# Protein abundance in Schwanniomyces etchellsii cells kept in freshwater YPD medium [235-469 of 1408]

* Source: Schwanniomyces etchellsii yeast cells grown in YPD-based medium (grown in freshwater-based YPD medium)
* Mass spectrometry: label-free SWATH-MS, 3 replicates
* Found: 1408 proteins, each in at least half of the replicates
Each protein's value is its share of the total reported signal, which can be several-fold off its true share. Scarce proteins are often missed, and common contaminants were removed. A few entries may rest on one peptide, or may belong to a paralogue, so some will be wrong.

* Piso0_000278 Sulfate adenylyltransferase from Pichia sorbitophila; 0.094%
* PICST_73480 Regulation of redox homeostasis from Scheffersomyces stipitis; 0.094%
* DEHA2G22770g Small ribosomal subunit protein uS3 from Debaryomyces hansenii; 0.094%
* G210_0460 V-type proton ATPase subunit E from Candida maltosa; 0.093%
* D0859_11402 Aldehyde dehydrogenase from Hortaea werneckii; 0.093%
* G210_3605 Oleate-induced peroxisomal protein POX18 from Candida maltosa; 0.093%
* MEU1 S-methyl-5'-thioadenosine phosphorylase from Candida tenuis; 0.092%
* CLUG_05483 Malic enzyme from Clavispora lusitaniae; 0.091%
* DEHA2E05148g DEHA2E05148p from Debaryomyces hansenii; 0.091%
* MPUL0E03720 Ornithine aminotransferase from Metschnikowia aff.; 0.091%
* ADK1 Adenylate kinase from Candida tenuis; 0.09%
* PGI1 Glucose-6-phosphate isomerase from Cyberlindnera jadinii; 0.09%
* G210_1588 Eukaryotic translation initiation factor eIF-5, putative from Candida maltosa; 0.089%
* MPUL0A02040 Glycolipid transfer protein GLTP from Metschnikowia aff.; 0.089%
* SAM2 S-adenosylmethionine synthase from Sugiyamaella lignohabitans; 0.088%
* TDEL0F04600 Peptidyl-prolyl cis-trans isomerase from Torulaspora delbrueckii; 0.088%
* AW171_hschr63749 HFL079Wp from Eremothecium sinecaudum; 0.088%
* Piso0_002984 Piso0_002984 protein from Pichia sorbitophila; 0.088%
* R9XEQ2; 0.088%
* CPAR2_402220 ATP synthase subunit beta from Candida parapsilosis; 0.088%
* CORT_0C02940 Inorganic pyrophosphatase from Candida orthopsilosis; 0.088%
* CORT_0A00440 3-isopropylmalate dehydratase from Candida orthopsilosis; 0.087%
* A0A512ULK9; 0.087%
* Piso0_002620 ATP-dependent RNA helicase SUB2 from Pichia sorbitophila; 0.087%
* PGUG_04814 Heat shock protein 70 2 from Meyerozyma guilliermondii; 0.087%
* Piso0_001824 Piso0_001824 protein from Pichia sorbitophila; 0.086%
* CANTEDRAFT_128943 GTP-binding protein RHO1 from Candida tenuis; 0.085%
* CTRG_00928 5-methyltetrahydropteroyltriglutamate--homocysteine S-methyltransferase from Candida tropicalis; 0.085%
* BN7_4267 40S ribosomal protein S21 from Wickerhamomyces ciferrii; 0.085%
* Piso0_003804 Piso0_000642 protein from Pichia sorbitophila; 0.084%
* B9J08_001878 Lysine--tRNA ligase from Candidozyma auris; 0.084%
* Kpol_1033p42 Ribosomal protein L30 ferredoxin-like fold domain-containing protein from Vanderwaltozyma polyspora; 0.083%
* Piso0_005131 Piso0_005131 protein from Pichia sorbitophila; 0.083%
* AW171_hschr63800 Ketol-acid reductoisomerase, mitochondrial from Eremothecium sinecaudum; 0.083%
* A0A510P2C0; 0.083%
* DEHA2E05808g DEHA2E05808p from Debaryomyces hansenii; 0.083%
* DEHA2F01342g glutaminase from Debaryomyces hansenii; 0.082%
* B9J08_002375 Saccharopine dehydrogenase [NADP(+), L-glutamate-forming] from Candidozyma auris; 0.082%
* PGUG_00716 Pyruvate kinase from Meyerozyma guilliermondii; 0.081%
* DEHA2B02420g Argininosuccinate synthase from Debaryomyces hansenii; 0.08%
* Piso0_002857 Piso0_002857 protein from Pichia sorbitophila; 0.08%
* PGUG_04754 Synaptobrevin homolog YKT6 from Meyerozyma guilliermondii; 0.079%
* Ecym_3316 Isocitrate dehydrogenase [NAD] subunit 1, mitochondrial from Eremothecium cymbalariae; 0.079%
* B9J08_000476 Clp R domain-containing protein from Candidozyma auris; 0.079%
* PICST_31162 Homocysteine/cysteine synthase from Scheffersomyces stipitis; 0.078%
* CENPK1137D_3052 Pil1p from Saccharomyces cerevisiae; 0.078%
* CLUG_02126 Fructose-bisphosphate aldolase from Clavispora lusitaniae; 0.077%
* BOH78_3854 Malate dehydrogenase from Pichia kudriavzevii; 0.077%
* Piso0_002529 Piso0_002529 protein from Pichia sorbitophila; 0.077%
* HPODL_00072 Translationally-controlled tumor protein homolog from Ogataea parapolymorpha; 0.076%
* Piso0_004097 Nascent polypeptide-associated complex subunit beta from Pichia sorbitophila; 0.076%
* AWRI3580_g324 Adenylyl-sulfate kinase from Hanseniaspora uvarum; 0.074%
* Ecym_1505 Serine hydroxymethyltransferase from Eremothecium cymbalariae; 0.074%
* BON22_0279 Succinate--CoA ligase [ADP-forming] subunit beta, mitochondrial from Cyberlindnera fabianii; 0.074%
* CLUG_02677 60S ribosomal protein L12 from Clavispora lusitaniae; 0.074%
* Piso0_000204 Piso0_000204 protein from Pichia sorbitophila; 0.073%
* HPODL_04582 phosphopyruvate hydratase from Ogataea parapolymorpha; 0.073%
* B9J08_002786 Ribosomal protein L7/L12 from Candidozyma auris; 0.073%
* DEHA2F19932g Transaldolase from Debaryomyces hansenii; 0.073%
* Piso0_005323 Small ribosomal subunit protein uS8m from Pichia sorbitophila; 0.073%
* PICST_83020 Hydroxymethylglutaryl-CoA synthase from Scheffersomyces stipitis; 0.073%
* HPODL_00550 Protoplast secreted protein 2 from Ogataea parapolymorpha; 0.073%
* HPODL_02032 dihydrolipoyllysine-residue succinyltransferase from Ogataea parapolymorpha; 0.072%
* ATY40_BA7500236 BA75_00236T0 from Komagataella pastoris; 0.072%
* CLUG_02744 Coatomer subunit gamma from Clavispora lusitaniae; 0.072%
* A0A510P5F5; 0.071%
* GOT1 Aspartate aminotransferase from Wickerhamomyces ciferrii; 0.071%
* FUM1 fumarate hydratase from Wickerhamomyces ciferrii; 0.071%
* CPAR2_108740 Polyadenylate-binding protein from Candida parapsilosis; 0.071%
* DEHA2A06820g DEHA2A06820p from Debaryomyces hansenii; 0.071%
* CLUG_01383 Tryptophan synthase from Clavispora lusitaniae; 0.071%
* Piso0_003521 RNA helicase from Pichia sorbitophila; 0.07%
* CYBJADRAFT_80990 Serine hydroxymethyltransferase from Cyberlindnera jadinii; 0.07%
* CLUG_01870 Glucose-6-phosphate 1-dehydrogenase from Clavispora lusitaniae; 0.07%
* DEHA2G12342g 3-hydroxyisobutyryl-CoA hydrolase from Debaryomyces hansenii; 0.069%
* Piso0_000034 alanine--glyoxylate transaminase from Pichia sorbitophila; 0.069%
* PICST_74639 Ribosomal protein L4/L1e from Scheffersomyces stipitis; 0.069%
* CLUG_02101 Serine hydroxymethyltransferase from Clavispora lusitaniae; 0.069%
* W97_01520 Hsp98-like protein from Coniosporium apollinis; 0.068%
* BRENAR_LOCUS5046 Vacuolar proton pump subunit B from Brettanomyces naardenensis; 0.068%
* DEHA2F25476g Monothiol glutaredoxin-5, mitochondrial from Debaryomyces hansenii; 0.068%
* CYS3 cystathionine gamma-lyase from Scheffersomyces stipitis; 0.067%
* MIS11 C-1-tetrahydrofolate synthase, cytoplasmic from Candida albicans; 0.066%
* Cd36_01550 Succinate--CoA ligase [ADP-forming] subunit alpha, mitochondrial from Candida dubliniensis; 0.066%
* CLUG_00512 Inorganic pyrophosphatase from Clavispora lusitaniae; 0.066%
* DEHA2B06094g DEHA2B06094p from Debaryomyces hansenii; 0.066%
* WICANDRAFT_31956 RP41 from Wickerhamomyces anomalus; 0.066%
* CAWG_03999 Uncharacterized protein from Candida albicans; 0.066%
* Piso0_004714 Piso0_004714 protein from Pichia sorbitophila; 0.065%
* ARC1 tRNA and methionyl-and glutamyl-tRNA synthetases binding protein from Komagataella phaffii; 0.064%
* Piso0_002487 Piso0_002487 protein from Pichia sorbitophila; 0.064%
* G210_4907 GTP-binding protein YPT32/YPT11 from Candida maltosa; 0.063%
* TUB2 Tubulin beta chain from Scheffersomyces stipitis; 0.063%
* KLLA0_E23057g KLLA0E23057p from Kluyveromyces lactis; 0.063%
* PICST_85487 40S ribosomal protein from Scheffersomyces stipitis; 0.063%
* CTRG_01484 Aminotransferase class I/classII large domain-containing protein from Candida tropicalis; 0.063%
* WICANDRAFT_81489 Tyrosine--tRNA ligase from Wickerhamomyces anomalus; 0.062%
* CAWG_04803 Cys-Gly metallodipeptidase DUG1 from Candida albicans; 0.062%
* DEHA2A14168g DEHA2A14168p from Debaryomyces hansenii; 0.062%
* G210_3639 Vesicle membrane receptor protein (V-SNARE), synaptobrevin/VAMP family member, putative from Candida maltosa; 0.062%
* Piso0_003991 Cytochrome b-c1 complex subunit 8 from Pichia sorbitophila; 0.061%
* A0A510NXY6; 0.061%
* Piso0_002794 Glycine cleavage system P protein from Pichia sorbitophila; 0.061%
* LELG_00746 Peptidyl-prolyl cis-trans isomerase from Lodderomyces elongisporus; 0.061%
* KLTH0B00220g Ornithine aminotransferase from Lachancea thermotolerans; 0.061%
* Piso0_002974 Threonine--tRNA ligase, cytoplasmic from Pichia sorbitophila; 0.061%
* HEM13 coproporphyrinogen oxidase from Candida albicans; 0.06%
* VMA1 V-type proton ATPase catalytic subunit A from Saccharomyces cerevisiae; 0.06%
* Piso0_003585 Actin-related protein 3 from Pichia sorbitophila; 0.06%
* URA6 Uridylate kinase from Komagataella pastoris; 0.06%
* DEHA2F21120g DEHA2F21120p from Debaryomyces hansenii; 0.058%
* PICST_45972 t-SNARE coiled-coil homology domain-containing protein from Scheffersomyces stipitis; 0.058%
* AW171_hschr2419 Adenylosuccinate lyase from Eremothecium sinecaudum; 0.058%
* CYBJADRAFT_194426 40S ribosomal protein S4 from Cyberlindnera jadinii; 0.058%
* A0A202G8H2; 0.058%
* Q7Z8W0 Elongation factor 1-alpha from Eremothecium coryli; 0.058%
* CPAR2_803750 Malate dehydrogenase from Candida parapsilosis; 0.057%
* DEHA2G23914g DEHA2G23914p from Debaryomyces hansenii; 0.057%
* DEHA2F18986g Threonine synthase from Debaryomyces hansenii; 0.057%
* ATP2 ATP synthase subunit beta from Komagataella pastoris; 0.057%
* CORT_0A10560 Rpl21a ribosomal protein from Candida orthopsilosis; 0.057%
* Piso0_005621 S-adenosylmethionine synthase from Pichia sorbitophila; 0.057%
* CaJ7.0024 Peptidase M28 family protein from Candida albicans; 0.057%
* DEHA2E08140g Glycerol-3-phosphate dehydrogenase [NAD(+)] from Debaryomyces hansenii; 0.056%
* LELG_03012 Glyceraldehyde-3-phosphate dehydrogenase from Lodderomyces elongisporus; 0.056%
* DEHA2D10186g ATP-dependent 6-phosphofructokinase from Debaryomyces hansenii; 0.056%
* DEHA2D02948g DEHA2D02948p from Debaryomyces hansenii; 0.056%
* DEHA2G14014g Large ribosomal subunit protein mL40 from Debaryomyces hansenii; 0.056%
* PGUG_05030 Delta-aminolevulinic acid dehydratase from Meyerozyma guilliermondii; 0.056%
* CTRG_03780 rRNA 2'-O-methyltransferase fibrillarin from Candida tropicalis; 0.055%
* CPAR2_802940 homoisocitrate dehydrogenase from Candida parapsilosis; 0.055%
* CORT_0A03580 GMP synthase [glutamine-hydrolyzing] from Candida orthopsilosis; 0.055%
* PGUG_03627 CCT-theta from Meyerozyma guilliermondii; 0.055%
* A0A510P8A6; 0.054%
* Cd36_09160 Dihydroorotate dehydrogenase (quinone), mitochondrial from Candida dubliniensis; 0.054%
* CAWG_04333 Isocitrate dehydrogenase [NADP] from Candida albicans; 0.054%
* CENPK1137D_594 peptidylprolyl isomerase from Saccharomyces cerevisiae; 0.054%
* AB675_12089 Importin N-terminal domain-containing protein from Cyphellophora attinorum; 0.054%
* CLUG_01856 Adenosylhomocysteinase from Clavispora lusitaniae; 0.053%
* TDH3 Glyceraldehyde-3-phosphate dehydrogenase from Scheffersomyces stipitis; 0.053%
* PDX1 Dihydrolipoamide dehydrogenase-binding protein of pyruvate dehydrogenase complex from Candida albicans; 0.052%
* RPL20 60S ribosomal protein L20 from Scheffersomyces stipitis; 0.052%
* PaG_05537 Isocitrate dehydrogenase [NADP] from Moesziomyces aphidis; 0.052%
* DEHA2A13992g DEHA2A13992p from Debaryomyces hansenii; 0.052%
* Kpol_1010p48 Pyruvate decarboxylase from Vanderwaltozyma polyspora; 0.052%
* GUA1 GMP synthase [glutamine-hydrolyzing] from Wickerhamomyces ciferrii; 0.051%
* PGUG_00899 RRM domain-containing protein from Meyerozyma guilliermondii; 0.051%
* CANTEDRAFT_121943 Ribosomal protein L14b/L23e from Candida tenuis; 0.051%
* LELG_03466 Glutamine synthetase from Lodderomyces elongisporus; 0.051%
* Piso0_003112 Superoxide dismutase [Cu-Zn] from Pichia sorbitophila; 0.05%
* ACS2 Acetyl-coenzyme A synthetase from Scheffersomyces stipitis; 0.05%
* PICST_38885 Proteasome subunit beta from Scheffersomyces stipitis; 0.05%
* CAGL0H00462g Small ribosomal subunit protein uS7 domain-containing protein from Candida glabrata; 0.05%
* CORT_0B10480 Succinate--CoA ligase [ADP-forming] subunit alpha, mitochondrial from Candida orthopsilosis; 0.05%
* LELG_02894 Hyaluronan/mRNA-binding protein domain-containing protein from Lodderomyces elongisporus; 0.05%
* CANTEDRAFT_112109 Superoxide dismutase from Candida tenuis; 0.05%
* CANTEDRAFT_113278 p-loop containing nucleoside triphosphate hydrolase protein from Candida tenuis; 0.05%
* KLLA0_F00440g KLLA0F00440p from Kluyveromyces lactis; 0.05%
* CANTEDRAFT_96524 alcohol dehydrogenase from Candida tenuis; 0.05%
* SER3 2-oxoglutarate reductase from Scheffersomyces stipitis; 0.05%
* Piso0_004513 phosphoglucomutase (alpha-D-glucose-1,6-bisphosphate-dependent) from Pichia sorbitophila; 0.049%
* Piso0_005417 Peroxidase from Pichia sorbitophila; 0.049%
* PGUG_00316 ATP synthase subunit gamma from Meyerozyma guilliermondii; 0.049%
* CTRG_02172 NADH-ubiquinone oxidoreductase 30.4 kDa subunit, mitochondrial from Candida tropicalis; 0.049%
* SSZ1 Regulator protein from Scheffersomyces stipitis; 0.049%
* CLUG_02103 Phosphotransferase from Clavispora lusitaniae; 0.049%
* CPAR2_805030 Mitochondrial thiamine pyrophosphate carrier 1 from Candida parapsilosis; 0.049%
* A0A1S7HXI2; 0.049%
* PGUG_00730 Aspartate-semialdehyde dehydrogenase from Meyerozyma guilliermondii; 0.049%
* Piso0_003882 Piso0_003882 protein from Pichia sorbitophila; 0.048%
* Piso0_005457 Fimbrin from Pichia sorbitophila; 0.048%
* RPS4 40S ribosomal protein S4 from Scheffersomyces stipitis; 0.048%
* Piso0_005561 Adenylyl-sulfate kinase from Pichia sorbitophila; 0.048%
* G210_2357 26S proteasome regulatory subunit 8 homolog from Candida maltosa; 0.048%
* HIS1 ATP phosphoribosyltransferase from Scheffersomyces stipitis; 0.048%
* A0A202G2M5; 0.048%
* I2JXK4; 0.048%
* DEHA2D13640g DEHA2D13640p from Debaryomyces hansenii; 0.048%
* A0A510P4K6; 0.047%
* CPAR2_210070 quinol--cytochrome-c reductase from Candida parapsilosis; 0.047%
* A0A510NY98; 0.047%
* DEHA2E12232g Vacuolar protein sorting-associated protein 1 from Debaryomyces hansenii; 0.047%
* CANTEDRAFT_118900 Proteasome subunit alpha type from Candida tenuis; 0.047%
* HPODL_03669 Fructose-bisphosphate aldolase from Ogataea parapolymorpha; 0.047%
* A0A512U9J2; 0.047%
* Piso0_003393 Glucose-6-phosphate 1-dehydrogenase from Pichia sorbitophila; 0.047%
* DEHA2G14960g DEHA2G14960p from Debaryomyces hansenii; 0.047%
* S6E662; 0.046%
* CANTEDRAFT_101686 Elongation factor 2 from Candida tenuis; 0.046%
* ADE3 C-1-tetrahydrofolate synthase, cytoplasmic from Scheffersomyces stipitis; 0.046%
* CLUG_04005 Succinate dehydrogenase [ubiquinone] iron-sulfur subunit, mitochondrial from Clavispora lusitaniae; 0.045%
* A0A510NYG7; 0.045%
* CAWG_01483 ATP synthase subunit gamma from Candida albicans; 0.045%
* DEHA2F13904g Proteasome subunit alpha type from Debaryomyces hansenii; 0.045%
* HPODL_03693 pyridoxal 5'-phosphate synthase from Ogataea parapolymorpha; 0.045%
* DEHA2C08030g DEHA2C08030p from Debaryomyces hansenii; 0.044%
* cox2 Cytochrome c oxidase subunit 2 from Candida frijolesensis; 0.044%
* DEHA2D06182g C-22 sterol desaturase ERG5 from Debaryomyces hansenii; 0.044%
* DEHA2G14168g Cell division control protein 42 homolog from Debaryomyces hansenii; 0.044%
* B9J08_000203 40S ribosomal protein S9-A from Candidozyma auris; 0.044%
* DEHA2F02662g 40S ribosomal protein S12 from Debaryomyces hansenii; 0.044%
* DEHA2F01298g Homoserine dehydrogenase from Debaryomyces hansenii; 0.044%
* CORT_0B08290 Histone H2B from Candida orthopsilosis; 0.044%
* CANTEDRAFT_113467 cystathionine gamma-lyase from Candida tenuis; 0.044%
* A0A0F7SUY4 Malate dehydrogenase from Phaffia rhodozyma; 0.043%
* ERG6 Sterol 24-C-methyltransferase from Sugiyamaella lignohabitans; 0.043%
* SEC53 Phosphomannomutase from Komagataella pastoris; 0.043%
* OLA1 Obg-like ATPase 1 from Candida tenuis; 0.043%
* SPOG_01421 Lysine--tRNA ligase from Schizosaccharomyces cryophilus; 0.042%
* CORT_0A10950 Isocitrate dehydrogenase [NAD] subunit 2, mitochondrial from Candida orthopsilosis; 0.042%
* YALI0_F17842g YALI0F17842p from Yarrowia lipolytica; 0.042%
* LELG_00896 S-adenosylmethionine synthase from Lodderomyces elongisporus; 0.042%
* LELG_03353 Bifunctional purine biosynthesis protein ADE17 from Lodderomyces elongisporus; 0.042%
* ADE6 Phosphoribosylformylglycinamidine synthase from Candida albicans; 0.042%
* DEHA2F09438g Ras-like protein 1 from Debaryomyces hansenii; 0.041%
* Piso0_005183 Piso0_005183 protein from Pichia sorbitophila; 0.041%
* B9J08_000692 RanBD1 domain-containing protein from Candidozyma auris; 0.041%
* Piso0_004394 S-formylglutathione hydrolase from Pichia sorbitophila; 0.041%
* I2K0C1; 0.041%
* TPD3 Protein phosphatase 2A structural subunit from Candida albicans; 0.041%
* DEHA2F08712g acetyl-CoA C-acetyltransferase from Debaryomyces hansenii; 0.041%
* Piso0_001720 Piso0_001720 protein from Pichia sorbitophila; 0.041%
* DEHA2E22748g Isocitrate dehydrogenase [NADP] from Debaryomyces hansenii; 0.04%
* A0A510PBH9; 0.04%
* CANTEDRAFT_97542 Ribosomal protein 60S from Candida tenuis; 0.04%
* DEHA2F08360g NADH dehydrogenase [ubiquinone] flavoprotein 1, mitochondrial from Debaryomyces hansenii; 0.04%
* CLUG_05446 Ribosome-associated complex subunit from Clavispora lusitaniae; 0.04%
* CTRG_02367 ATP-dependent RNA helicase DBP5 from Candida tropicalis; 0.039%
* YHM1 Mitochondrial thiamine pyrophosphate carrier 1 from Scheffersomyces stipitis; 0.039%
* CPAR2_504060 Mitochondrial import inner membrane translocase subunit TIM44 from Candida parapsilosis; 0.039%
* CANTEDRAFT_130896 ARF/SAR superfamily from Candida tenuis; 0.039%
* CLUG_05667 Small ribosomal subunit protein RACK1 from Clavispora lusitaniae; 0.039%
* KAFR0A06280 Ketol-acid reductoisomerase, mitochondrial from Kazachstania africana; 0.039%
* GND2 6-phosphogluconate dehydrogenase, decarboxylating from Wickerhamomyces ciferrii; 0.039%
* W97_01864 Pyruvate kinase from Coniosporium apollinis; 0.039%